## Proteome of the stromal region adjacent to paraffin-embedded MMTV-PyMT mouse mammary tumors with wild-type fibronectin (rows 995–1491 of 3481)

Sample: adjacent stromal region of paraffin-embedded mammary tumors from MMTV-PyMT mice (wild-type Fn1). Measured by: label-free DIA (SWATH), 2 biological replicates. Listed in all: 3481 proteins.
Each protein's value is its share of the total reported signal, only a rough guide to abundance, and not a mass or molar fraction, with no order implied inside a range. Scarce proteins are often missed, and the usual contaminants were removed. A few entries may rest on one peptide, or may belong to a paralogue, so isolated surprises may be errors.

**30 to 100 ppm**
Abi1 – Abl interactor 1
Acaa2 – 3-ketoacyl-CoA thiolase, mitochondrial
Acaca – Acetyl-CoA carboxylase 1
Acads – Short-chain specific acyl-CoA dehydrogenase, mitochondrial
Acadvl – Very long-chain specific acyl-CoA dehydrogenase, mitochondrial
Acot13 – Acyl-coenzyme A thioesterase 13
Acot7 – Cytosolic acyl coenzyme A thioester hydrolase
Acsl1 – Long-chain-fatty-acid--CoA ligase 1
Actn1 – Alpha-actinin-1
Actr1a/Actr1b – Alpha-centractin
Ada – Adenosine deaminase
Adar – Double-stranded RNA-specific adenosine deaminase
Adh1 – Alcohol dehydrogenase 1
Adsl – Adenylosuccinate lyase
Aimp1 – Aminoacyl tRNA synthase complex-interacting multifunctional protein 1
Aip – AH receptor-interacting protein
Akr1b10 – aldose reductase
Aldh4a1 – Delta-1-pyrroline-5-carboxylate dehydrogenase, mitochondrial
Aldh6a1 – Methylmalonate-semialdehyde/malonate-semialdehyde dehydrogenase [acylating], mitochondrial
Aldh9a1 – 4-trimethylaminobutyraldehyde dehydrogenase
Aoc3 – Amine oxidase [copper-containing] 3
Ap1b1/Ap2b1 – AP-1 complex subunit beta-1
Ap1m1/Ap1m2 – AP-1 complex subunit mu-1
Ap2b1 – AP-2 complex subunit beta
Apip – Methylthioribulose-1-phosphate dehydratase
Apoa2 – Apolipoprotein A-II
Aprt – Adenine phosphoribosyltransferase
Arcn1 – Coatomer subunit delta
Arf6 – ADP-ribosylation factor 6
Arglu1 – Arginine and glutamate-rich protein 1
Arhgap1 – Rho GTPase-activating protein 1
Arl8b – ADP-ribosylation factor-like protein 8B
Arpc5l – Actin-related protein 2/3 complex subunit 5-like protein
Asph – Aspartyl/asparaginyl beta-hydroxylase
Asrgl1 – Isoaspartyl peptidase/L-asparaginase
Atp1b1 – Sodium/potassium-transporting ATPase subunit beta-1
Atp2a2 – Sarcoplasmic/endoplasmic reticulum calcium ATPase 2
Atp6ap1 – V-type proton ATPase subunit S1
Atp6v0d1 – V-type proton ATPase subunit d 1
Atp6v1b2/Atp6v1b1 – V-type proton ATPase subunit B, brain isoform
Bag6 – Large proline-rich protein BAG6
Bcl7c – B-cell CLL/lymphoma 7 protein family member C
Blvra – Biliverdin reductase A
Bpnt1 – 3'(2'),5'-bisphosphate nucleotidase 1
Bsg – Basigin
Bub3 – Mitotic checkpoint protein BUB3
C1qbp – Complement component 1 Q subcomponent-binding protein, mitochondrial
C1qc – Complement C1q subcomponent subunit C
C8a – Complement component C8 alpha chain
C8g – Complement component C8 gamma chain
Ca1 – Carbonic anhydrase 1
Cab39 – Calcium-binding protein 39
Capn1 – Calpain-1 catalytic subunit
Carhsp1 – Calcium-regulated heat stable protein 1
Cav1 – Caveolin-1
Cbr3 – Carbonyl reductase [NADPH] 3
Cbx3 – Chromobox protein homolog 3
Ccar1 – Cell division cycle and apoptosis regulator protein 1
Cd44 – CD44 antigen
Cda – Cytidine deaminase
Cdv3 – Protein CDV3
Ces1d – Carboxylesterase 1D
Cfd – Complement factor D
Cfdp1 – Craniofacial development protein 1
Chchd3 – MICOS complex subunit Mic19
Chil3 – Chitinase-like protein 3
Chmp1a – Charged multivesicular body protein 1a
Chmp2a – Charged multivesicular body protein 2a
Chmp3 – Charged multivesicular body protein 3
Chmp4b – Charged multivesicular body protein 4b
Chp1 – Calcineurin B homologous protein 1
Ckb – Creatine kinase B-type
Ckm – Creatine kinase M-type
Ckmt1 – Creatine kinase U-type, mitochondrial
Cltb – Clathrin light chain B
Cnn2/Cnn3 – Calponin-2
Cnn3 – Calponin-3
Coasy – Bifunctional coenzyme A synthase
Col11a1 – Collagen alpha-1(XI) chain
Col4a3 – Collagen alpha-3(IV) chain
Col4a6 – Collagen, type IV, alpha 6
Col5a2 – Collagen alpha-2(V) chain
Colgalt1 – Procollagen galactosyltransferase 1
Copb1 – Coatomer subunit beta
Copb2 – Coatomer subunit beta'
Coro1b – Coronin-1B
Cpa6 – Carboxypeptidase A6
Cpe – Carboxypeptidase E
Cpn1 – Carboxypeptidase N catalytic chain
Cpne3 – Copine-3
Cpsf6 – Cleavage and polyadenylation specificity factor subunit 6
Crabp2 – Cellular retinoic acid-binding protein 2
Creg1 – Protein CREG1
Cryl1 – Lambda-crystallin homolog
Csnk2b – Casein kinase II subunit beta
Ctnnb1 – Catenin beta-1
Ctnnd1 – Catenin delta-1
Ctsa – Lysosomal protective protein
Ctsl – Procathepsin L
Cuta – Protein CutA
Cyrib – CYFIP-related Rac1 interactor B
Dab2 – Disabled homolog 2
Dag1 – Dystroglycan 1
Dazap1 – DAZ-associated protein 1
Dcxr – L-xylulose reductase
Ddah2 – Putative hydrolase DDAH2
Ddb1 – DNA damage-binding protein 1
Ddx1 – ATP-dependent RNA helicase DDX1
Ddx21 – Nucleolar RNA helicase 2
Ddx39b – Spliceosome RNA helicase Ddx39b
Ddx3x – ATP-dependent RNA helicase DDX3X
Dek – Protein DEK
Dhfr – Dihydrofolate reductase
Dkc1 – H/ACA ribonucleoprotein complex subunit DKC1
Dnaaf1 – Dynein axonemal assembly factor 1
Dnaja1 – DnaJ homolog subfamily A member 1
Dnpep – Aspartyl aminopeptidase
Dpep1 – Dipeptidase 1
Dpysl3 – Dihydropyrimidinase-related protein 3
Drap1 – Dr1-associated corepressor
Dync1h1 – Cytoplasmic dynein 1 heavy chain 1
Dynlrb1 – Dynein light chain roadblock-type 1
Ech1 – Delta(3,5)-Delta(2,4)-dienoyl-CoA isomerase, mitochondrial
Echdc1 – Ethylmalonyl-CoA decarboxylase
Edf1 – Endothelial differentiation-related factor 1
Ehd1 – EH domain-containing protein 1
Ehd4 – EH domain-containing protein 4
Eif1ax – Eukaryotic translation initiation factor 1A, X-chromosomal
Eif2s2 – Eukaryotic translation initiation factor 2 subunit 2
Eif3a – Eukaryotic translation initiation factor 3 subunit A
Eif3b – Eukaryotic translation initiation factor 3 subunit B
Eif3c – Eukaryotic translation initiation factor 3 subunit C
Eif3d – Eukaryotic translation initiation factor 3 subunit D
Eif3e – Eukaryotic translation initiation factor 3 subunit E
Eif3g – Eukaryotic translation initiation factor 3 subunit G
Eif3h – Eukaryotic translation initiation factor 3 subunit H
Eif3l – Eukaryotic translation initiation factor 3 subunit L
Eif4a3 – Eukaryotic initiation factor 4A-III
Eif4e – Eukaryotic translation initiation factor 4E
Eif6 – Eukaryotic translation initiation factor 6
Eml2 – Echinoderm microtubule-associated protein-like 2
Ephb6 – Ephrin type-B receptor 6
Eprs1 – Bifunctional glutamate/proline--tRNA ligase
Eps8l2 – Epidermal growth factor receptor kinase substrate 8-like protein 2
Erap1 – Endoplasmic reticulum aminopeptidase 1
Ergic1 – Endoplasmic reticulum-Golgi intermediate compartment protein 1
Erlin2 – Erlin-2
Ero1a – ERO1-like protein alpha
Esyt1 – Extended synaptotagmin-1
Ewsr1 – RNA-binding protein EWS
F12 – Coagulation factor XII
Farsa – Phenylalanine--tRNA ligase alpha subunit
Farsb – Phenylalanine--tRNA ligase beta subunit
Fbln1 – Fibulin-1
Fcgr2 – Low affinity immunoglobulin gamma Fc region receptor II
Fkbp4 – Peptidyl-prolyl cis-trans isomerase FKBP4
Fkbp5 – Peptidyl-prolyl cis-trans isomerase FKBP5
Fkbp9 – Peptidyl-prolyl cis-trans isomerase FKBP9
Fshr – Follicle-stimulating hormone receptor
Fubp1 – Far upstream element-binding protein 1
Galk1 – Galactokinase
Galk2 – N-acetylgalactosamine kinase
Galns – N-acetylgalactosamine-6-sulfatase
Galnt2 – Polypeptide N-acetylgalactosaminyltransferase 2
Gart – Trifunctional purine biosynthetic protein adenosine-3
Gas6 – Growth arrest-specific protein 6
Gba1 – Lysosomal acid glucosylceramidase
Get3 – ATPase GET3
Gfus – GDP-L-fucose synthase
Glg1 – Golgi apparatus protein 1
Glrx – Glutaredoxin-1
Glrx3 – Glutaredoxin-3
Gmds – GDP-mannose 4,6 dehydratase
Gna11/Gnaq/Gna14 – Guanine nucleotide-binding protein subunit alpha-11
Gnai3 – Guanine nucleotide-binding protein G(i) subunit alpha-3
Gns – N-acetylglucosamine-6-sulfatase
Got1 – Aspartate aminotransferase, cytoplasmic
Gpc4 – Glypican-4
Gpd1l – Glycerol-3-phosphate dehydrogenase 1-like protein
Gpx4 – Phospholipid hydroperoxide glutathione peroxidase GPX4
Gss – Glutathione synthetase
Gstt3 – Glutathione S-transferase theta-3
Gusb – Beta-glucuronidase
H2-Ab1 – H-2 class II histocompatibility antigen, A beta chain
H2bc26/H2bu2 – Histone H2B type 3-B
H3c1/H3c2 – Histone H3.1
Hars2 – Histidine--tRNA ligase, mitochondrial
Hcfc1 – Host cell factor 1
Hdac1/Hdac2 – Histone deacetylase 1
Hdlbp – Vigilin
Hexa – Beta-hexosaminidase subunit alpha
Hid1 – Protein HID1
Hint2 – Adenosine 5'-monophosphoramidase HINT2
Hmgn1 – Non-histone chromosomal protein HMG-14
Hmgn2 – Non-histone chromosomal protein HMG-17
Hnrnph2 – Heterogeneous nuclear ribonucleoprotein H2
Hnrnpr – Heterogeneous nuclear ribonucleoprotein Q
Hnrnpul2 – Heterogeneous nuclear ribonucleoprotein U-like protein 2
Hpcal1 – Hippocalcin-like protein 1
Hprt1 – Hypoxanthine-guanine phosphoribosyltransferase
Hsd11b1 – 11-beta-hydroxysteroid dehydrogenase 1
Hsd17b11 – Estradiol 17-beta-dehydrogenase 11
Hsd17b12 – Very-long-chain 3-oxoacyl-CoA reductase
Hsd17b4 – Peroxisomal multifunctional enzyme type 2
Hspa13 – Heat shock 70 kDa protein 13
Hspa4l/Hspa4/Hsph1 – Heat shock 70 kDa protein 4L
Ifi35 – Interferon-induced 35 kDa protein homolog
Ifnar2 – Interferon alpha/beta receptor 2
IGHG4 – IgG4
Ighv1-43 – Immunoglobulin heavy variable V1-43
Igkv12-44 – Immunoglobulin kappa variable 12-44
Igkv14-111 – Immunoglobulin kappa variable 14-111
Igkv15-103 – Immunoglobulin kappa chain variable 15-103
Igkv2-137 – Immunoglobulin kappa chain variable 2-137
Igkv3-7 – Immunoglobulin kappa variable 3-7
Igkv4-61 – Immunoglobulin kappa chain variable 4-61
Igkv5-48 – Immunoglobulin kappa variable 5-48
Igkv6-15 – Immunoglobulin kappa variable 6-15
Ilf3 – Interleukin enhancer-binding factor 3
Immt – MICOS complex subunit Mic60
Impa2 – Inositol monophosphatase 2
Inhbb – Inhibin beta B chain
Iqgap2/Iqgap1 – Ras GTPase-activating-like protein IQGAP2
Ist1 – IST1 homolog
Isyna1 – Inositol-3-phosphate synthase 1
Itgav – Integrin alpha-V
Itgb5 – Integrin beta-5
Itk – Tyrosine-protein kinase ITK/TSK
Itpa – Inosine triphosphate pyrophosphatase
Ivd – Isovaleryl-CoA dehydrogenase, mitochondrial
Jup – Junction plakoglobin
Kctd12 – BTB/POZ domain-containing protein KCTD12
Klkb1 – Plasma kallikrein
Kpnb1 – Importin subunit beta-1
Lamb2 – Laminin subunit beta-2
Lao1 – Amine oxidase
Laptm4b – Lysosomal-associated transmembrane protein 4B
Lbr – Delta(14)-sterol reductase LBR
Lcat – Phosphatidylcholine-sterol acyltransferase
Lima1 – LIM domain and actin-binding protein 1
Lpcat2 – Lysophosphatidylcholine acyltransferase 2
Lrpap1 – Alpha-2-macroglobulin receptor-associated protein
Lsm6 – U6 snRNA-associated Sm-like protein LSm6
Lsm7 – U6 snRNA-associated Sm-like protein LSm7
Lta4h – Leukotriene A-4 hydrolase
Ltbp2 – Latent-transforming growth factor beta-binding protein 2
Luc7l2 – Putative RNA-binding protein Luc7-like 2
Lypla1 – Acyl-protein thioesterase 1
Lypla2 – Acyl-protein thioesterase 2
Lyz2 – Lysozyme C-2
Man2b2 – Epididymis-specific alpha-mannosidase
Manf – Mesencephalic astrocyte-derived neurotrophic factor
Map1lc3b – Microtubule-associated protein 1 light chain 3 beta
Map2 – Microtubule-associated protein 2
Map3k8 – Mitogen-activated protein kinase kinase kinase 8
Mapk1 – Mitogen-activated protein kinase 1
Mapk3 – Mitogen-activated protein kinase 3
Mat2b – Methionine adenosyltransferase 2 subunit beta
Matr3 – Matrin-3
Mbnl2 – Muscleblind-like protein 2
Mdp1 – Magnesium-dependent phosphatase 1
Meltf – Melanotransferrin
Mesd – LRP chaperone MESD
Mgat2 – Alpha-1,6-mannosyl-glycoprotein 2-beta-N-acetylglucosaminyltransferase
Mob1b/Mob1a – MOB kinase activator 1B
Mogs – Mannosyl-oligosaccharide glucosidase
Mpz – Myelin protein P0
Mrc1 – Macrophage mannose receptor 1
Mta2 – Metastasis-associated protein MTA2
Mtap – S-methyl-5'-thioadenosine phosphorylase
Mtarc2 – Mitochondrial amidoxime reducing component 2
Mtch2 – Mitochondrial carrier homolog 2
Mtdh – Protein LYRIC
Mthfd1 – C-1-tetrahydrofolate synthase, cytoplasmic
Mybbp1a – Myb-binding protein 1A
Myg1 – MYG1 exonuclease
Mylk – Myosin light chain kinase, smooth muscle
Mylk3/Mylk4/Mylk2 – Myosin light chain kinase 3
Myo1c – Unconventional myosin-Ic
Naga – Alpha-N-acetylgalactosaminidase
Nampt – Nicotinamide phosphoribosyltransferase
Nap1l1 – Nucleosome assembly protein 1-like 1
Nars1 – Asparagine--tRNA ligase, cytoplasmic
Naxd – ATP-dependent (S)-NAD(P)H-hydrate dehydratase
Ncln – BOS complex subunit NCLN
Ncstn – Nicastrin
Ndufa5 – NADH dehydrogenase [ubiquinone] 1 alpha subcomplex subunit 5
Ndufb3 – NADH dehydrogenase [ubiquinone] 1 beta subcomplex subunit 3
Ndufb6 – NADH dehydrogenase [ubiquinone] 1 beta subcomplex subunit 6
Ndufs1 – NADH-ubiquinone oxidoreductase 75 kDa subunit, mitochondrial
Ndufs2 – NADH dehydrogenase [ubiquinone] iron-sulfur protein 2, mitochondrial
Ndufs4 – NADH dehydrogenase [ubiquinone] iron-sulfur protein 4, mitochondrial
Ndufs5 – NADH dehydrogenase [ubiquinone] iron-sulfur protein 5
Ndufv1 – NADH dehydrogenase [ubiquinone] flavoprotein 1, mitochondrial
Nedd4 – E3 ubiquitin-protein ligase NEDD4
Nedd8 – Ubiquitin-like protein NEDD8
Nfib – Nuclear factor 1 B-type
Nfix/Nfib – Nuclear factor 1 X-type
Nipsnap2 – Protein NipSnap homolog 2
Nmi – N-myc-interactor
Nmt1 – Glycylpeptide N-tetradecanoyltransferase 1
Nolc1 – Nucleolar and coiled-body phosphoprotein 1
Nop56 – Nucleolar protein 56
Npepps – Puromycin-sensitive aminopeptidase
Nptn – Neuroplastin
Nt5c – 5'(3')-deoxyribonucleotidase, cytosolic type
Nudt3 – Diphosphoinositol polyphosphate phosphohydrolase 1
Nudt4 – Diphosphoinositol polyphosphate phosphohydrolase 2
Odf2l – Protein BCAP
Ola1 – Obg-like ATPase 1
Ostf1 – Osteoclast-stimulating factor 1
OTTMUSWSBG00059284 – Immunity related GTPase family D
Pabpn1 – Polyadenylate-binding protein 2
Padi4 – Protein-arginine deiminase type-4
Paics – Bifunctional phosphoribosylaminoimidazole carboxylase/phosphoribosylaminoimidazole succinocarboxamide synthetase
Pak1/Pak3/Pak2 – Serine/threonine-protein kinase PAK 1
Palld – Palladin
Papss1 – Bifunctional 3'-phosphoadenosine 5'-phosphosulfate synthase 1
Parp1 – Poly [ADP-ribose] polymerase 1
Parva – Alpha-parvin
Pcna – Proliferating cell nuclear antigen
Pcnp – PEST proteolytic signal-containing nuclear protein
Pcyox1 – Prenylcysteine oxidase 1
Pdap1 – 28 kDa heat- and acid-stable phosphoprotein
Pdcd10 – Programmed cell death protein 10
Pdcd6ip – Programmed cell death 6-interacting protein
Pdlim5 – PDZ and LIM domain protein 5
Pdxdc1 – Pyridoxal-dependent decarboxylase domain-containing protein 1
Pfdn2 – Prefoldin subunit 2
Pglyrp1 – Peptidoglycan recognition protein 1
Pglyrp2 – N-acetylmuramoyl-L-alanine amidase
Pgrmc2 – Membrane-associated progesterone receptor component 2
Phf5a – PHD finger-like domain-containing protein 5A
Phka1 – Phosphorylase b kinase regulatory subunit alpha, skeletal muscle isoform
Picalm – Phosphatidylinositol-binding clathrin assembly protein
Plbd2 – Putative phospholipase B-like 2
Pld3 – 5'-3' exonuclease PLD3
Plin1 – Perilipin-1
Plod3 – Multifunctional procollagen lysine hydroxylase and glycosyltransferase LH3
Pltp – Phospholipid transfer protein
Pml – Protein PML
Pmm2 – Phosphomannomutase 2
Pon2 – Serum paraoxonase/arylesterase 2
Pon3 – Serum paraoxonase/lactonase 3
Ppid – Peptidyl-prolyl cis-trans isomerase D
Ppp1ca/Ppp1cb/Ppp1cc – Serine/threonine-protein phosphatase PP1-alpha catalytic subunit
Ppp1cb – Serine/threonine-protein phosphatase PP1-beta catalytic subunit
Ppp1r7 – Protein phosphatase 1 regulatory subunit 7
Prep – Prolyl endopeptidase
Prpf31 – U4/U6 small nuclear ribonucleoprotein Prp31
Prpf40a – Pre-mRNA-processing factor 40 homolog A
Prrc1 – Protein PRRC1
Psat1 – Phosphoserine aminotransferase
Psip1 – PC4 and SFRS1-interacting protein
Psmb10 – Proteasome subunit beta type-10
Psmb5 – Proteasome subunit beta type-5
Psmc2 – 26S proteasome regulatory subunit 7
Psmc5 – 26S proteasome regulatory subunit 8
Psmc6 – 26S proteasome regulatory subunit 10B
Psmd11 – 26S proteasome non-ATPase regulatory subunit 11
Psmd13 – 26S proteasome non-ATPase regulatory subunit 13
Psmd2 – 26S proteasome non-ATPase regulatory subunit 2
Psmd5 – 26S proteasome non-ATPase regulatory subunit 5
Psmd6 – 26S proteasome non-ATPase regulatory subunit 6
Psmd7 – 26S proteasome non-ATPase regulatory subunit 7
Ptk7 – Inactive tyrosine-protein kinase 7
Ptms – Parathymosin
Pvalb – Parvalbumin alpha
Pycard – Apoptosis-associated speck-like protein containing a CARD
Pycr3 – Pyrroline-5-carboxylate reductase 3
Pygb – Glycogen phosphorylase, brain form
Qars1 – Glutamine--tRNA ligase
Qdpr – Dihydropteridine reductase
Rabep2 – Rab GTPase-binding effector protein 2
Rac1 – Ras-related C3 botulinum toxin substrate 1
Ranbp1 – Ran-specific GTPase-activating protein
Rars1 – Arginine--tRNA ligase, cytoplasmic
Rbm14 – RNA-binding protein 14
Rbm25 – RNA-binding protein 25
Rbm39 – RNA-binding protein 39
Rbm8a – RNA-binding protein 8A
Rbmxl1 – RNA binding motif protein, X-linked-like-1
Rcc1 – Regulator of chromosome condensation
Rdx – Radixin
Rgn – Regucalcin
Rhoa – Transforming protein RhoA
Rhog – Rho-related GTP-binding protein RhoG
Rnpep – Aminopeptidase B
Rpl37a – Large ribosomal subunit protein eL43
Rpl39 – Large ribosomal subunit protein eL39
Rprd1b – Regulation of nuclear pre-mRNA domain-containing protein 1B
Rps27l – Small ribosomal subunit protein eS27-like
Rtcb – RNA-splicing ligase RtcB homolog
RTRAF – RNA transcription, translation and transport factor protein
Ruvbl2 – RuvB-like 2
S100a13 – Protein S100-A13
S100a8 – Protein S100-A8
Sae1 – SUMO-activating enzyme subunit 1
Safb – Scaffold attachment factor B1
Samm50 – Sorting and assembly machinery component 50 homolog
Sar1b – Small COPII coat GTPase SAR1B
Sbds – Ribosome maturation protein SBDS
Scarb2 – Lysosome membrane protein 2
Sdha – Succinate dehydrogenase [ubiquinone] flavoprotein subunit, mitochondrial
Sec22b – Vesicle-trafficking protein SEC22b
Sec61a1 – Protein transport protein Sec61 subunit alpha isoform 1
Septin8 – Septin-8
Serpina10 – Protein Z-dependent protease inhibitor
Serpina6 – Corticosteroid-binding globulin
Sf1 – Splicing factor 1
Sf3a1 – Splicing factor 3A subunit 1
Sf3b1 – Splicing factor 3B subunit 1
Sf3b2 – Splicing factor 3B subunit 2
Sfxn3 – Sideroflexin-3
Sgsh – Mutant heparan N-sulfatase
Sgta – Small glutamine-rich tetratricopeptide repeat-containing protein alpha
Sil1 – Nucleotide exchange factor SIL1
Skp1 – S-phase kinase-associated protein 1
Slc12a2 – Solute carrier family 12 member 2
Slc7a2 – Cationic amino acid transporter 2
Smc1a – Structural maintenance of chromosomes protein 1A
Smoc1 – SPARC-related modular calcium-binding protein 1
Smurf1 – E3 ubiquitin-protein ligase SMURF1
Snap23 – Synaptosomal-associated protein 23
Snrnp40 – U5 small nuclear ribonucleoprotein 40 kDa protein
Sntb2 – Beta-2-syntrophin
Snw1 – SNW domain-containing protein 1
Snx5 – Sorting nexin-5
Sod2 – Superoxide dismutase [Mn], mitochondrial
Sparc – SPARC
Spcs3 – Signal peptidase complex subunit 3
Sptbn1 – Spectrin beta chain, non-erythrocytic 1
Srp9 – Signal recognition particle 9 kDa protein
Srrm2 – Serine/arginine repetitive matrix protein 2
Srrt – Serrate RNA effector molecule homolog
Srsf10 – Serine/arginine-rich splicing factor 10
Srsf9 – Serine/arginine-rich splicing factor 9
Ssbp1 – Single-stranded DNA-binding protein, mitochondrial
Ssrp1 – FACT complex subunit SSRP1
St14 – Suppressor of tumorigenicity 14 protein homolog
Stat1 – Signal transducer and activator of transcription 1
Sting1 – Stimulator of interferon genes protein
Stk39 – STE20/SPS1-related proline-alanine-rich protein kinase
Stom – Stomatin
Stoml3 – Stomatin-like protein 3
Stt3b – Dolichyl-diphosphooligosaccharide--protein glycosyltransferase subunit STT3B
Sucla2 – Succinate--CoA ligase [ADP-forming] subunit beta, mitochondrial
Suclg2 – Succinate--CoA ligase [GDP-forming] subunit beta, mitochondrial
Sumo1 – Small ubiquitin-related modifier 1
Supt4h1a/Supt4h1b – Transcription elongation factor SPT4-A
Syne1 – Nesprin-1
Tbcc – Tubulin-specific chaperone C
Tcea1 – Transcription elongation factor A protein 1
Tfg – PB1 domain-containing protein
Tgfb2 – Transforming growth factor beta-2 proprotein
Tgfb3 – Transforming growth factor beta-3 proprotein
Thrap3 – Thyroid hormone receptor-associated protein 3
Thumpd1 – THUMP domain-containing protein 1
Tia1/Tial1 – Cytotoxic granule associated RNA binding protein TIA1
Tle6 – Transducin-like enhancer protein 6
Tmed2 – Transmembrane emp24 domain-containing protein 2
Tmed4 – Transmembrane emp24 domain-containing protein 4
Tmed5 – Transmembrane emp24 domain-containing protein 5
Tmed7 – Transmembrane emp24 domain-containing protein 7
Tmem132a – Transmembrane protein 132A
Tmem14c – Transmembrane protein 14C
Tmem43 – Transmembrane protein 43
Tmx3 – Protein disulfide-isomerase TMX3
Trappc3 – Trafficking protein particle complex subunit 3
Trmt112 – Multifunctional methyltransferase subunit TRM112-like protein
Tsks – Testis-specific serine kinase substrate
Tsn – Translin
Tuba3a – Tubulin alpha-3 chain
Tubb3 – Tubulin beta-3 chain
Tufm – Elongation factor Tu, mitochondrial
Twf1 – Twinfilin-1
U2surp – U2 snRNP-associated SURP motif-containing protein
Ube2k – Ubiquitin-conjugating enzyme E2 K
Ube2m – NEDD8-conjugating enzyme Ubc12
Uggt1 – UDP-glucose:glycoprotein glucosyltransferase 1
Ugp2 – UTP--glucose-1-phosphate uridylyltransferase
Uqcrc1 – Cytochrome b-c1 complex subunit 1, mitochondrial
Uqcrh – Cytochrome b-c1 complex subunit 6, mitochondrial
Vapa – Vesicle-associated membrane protein-associated protein A
Vcan – Versican core protein
Vdac3 – Non-selective voltage-gated ion channel VDAC3
Vma21 – Vacuolar ATPase assembly integral membrane protein Vma21
Vps25 – Vacuolar protein-sorting-associated protein 25
Vps35 – Vacuolar protein sorting-associated protein 35
Vps4b/Vps4a – Vacuolar protein sorting-associated protein 4B
Wars1 – Tryptophan--tRNA ligase, cytoplasmic
Wasf2 – Actin-binding protein WASF2
Wbp2 – WW domain-binding protein 2
Wfdc18 – WAP four-disulfide core domain protein 18
Xpnpep1 – Xaa-Pro aminopeptidase 1
Ykt6 – Synaptobrevin homolog YKT6
Znf207 – BUB3-interacting and GLEBS motif-containing protein ZNF207